== Burkholderia cenocepacia BCAL3297 – Ferritin DPS-family DNA binding protein ==

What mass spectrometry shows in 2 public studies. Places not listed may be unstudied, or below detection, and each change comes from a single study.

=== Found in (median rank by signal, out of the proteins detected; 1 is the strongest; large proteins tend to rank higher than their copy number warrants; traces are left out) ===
cultured cells	rank 96 of 2200 (2 studies, 13 to 180)

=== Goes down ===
pglL deletion vs wild type, in Burkholderia cenocepacia K56-2 whole cells grown in LB: 1.5× (n=5)
OGC deletion vs wild type, in Burkholderia cenocepacia K56-2 whole cells grown in LB: 1.7× (n=5)
pglL and OGC double deletion vs wild type, in Burkholderia cenocepacia K56-2 whole cells grown in LB: 1.5× (n=5)